**Mycobacterium tuberculosis panB (3-methyl-2-oxobutanoate hydroxymethyltransferase)**

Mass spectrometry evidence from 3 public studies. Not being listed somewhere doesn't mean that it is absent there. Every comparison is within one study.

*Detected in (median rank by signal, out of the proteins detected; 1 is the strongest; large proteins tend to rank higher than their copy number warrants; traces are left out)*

  cultured cells | #1400 of 2100 (1 study)

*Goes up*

  corramycin (0.125x MIC, 5 d) vs DMSO [Mycobacterium tuberculosis H37Ra cells grown in 7H9 medium with OADC]: 1.5x (n=4)

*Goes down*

  acid stress pH 4.5 vs pH 6.5 [cell lysate of Mycobacterium tuberculosis clinical isolate S169 cultures]: 1.8x (n=3)